# Caenorhabditis elegans D-aspartate oxidase 3 (ddo-3)

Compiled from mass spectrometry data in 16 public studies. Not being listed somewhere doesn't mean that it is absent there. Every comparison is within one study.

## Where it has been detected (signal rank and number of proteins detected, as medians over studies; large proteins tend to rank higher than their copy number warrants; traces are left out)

• adult worm; no. 340 of 1900 (1 study)
• whole body; no. 1900 of 5100 (4 studies, 1600 to 2100)
• whole organism; no. 2100 of 4500 (5 studies, 630 to 3000)
• whole animal; no. 2200 of 4700 (4 studies, 1200 to 2900)
• young adult; no. 3500 of 5400 (1 study)

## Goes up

• adult day 10 vs adult day 1, in single whole adult Caenorhabditis elegans worms: 10x (n=10)
• adult day 5 vs adult day 1, in single whole adult Caenorhabditis elegans worms: 8.9x (n=11)
• day 6 vs day 0, wild type, in insoluble protein aggregates from Caenorhabditis elegans: 6.8x (n=3)
• day 5 vs day 1 of adulthood, wild type, in whole adult C. elegans worms: 2.5x (n=4)
• day 15 vs day 1 of adulthood, wild type, in whole adult C. elegans worms: 2.6x (n=4)
• tif-1A RNAi vs control RNAi at adult day 12, in whole adult Caenorhabditis elegans worms fed E. coli HT115: 3x (n=5)
• adult day 12 vs adult day 2, both control RNAi, in whole adult Caenorhabditis elegans worms fed E. coli HT115: 1.7x (n=5)

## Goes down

• mobility class C vs mobility class A, in single whole aged Caenorhabditis elegans worms: 3.6x (n=10)
• mobility class C vs mobility class B, in single whole aged Caenorhabditis elegans worms: 3.5x (n=10)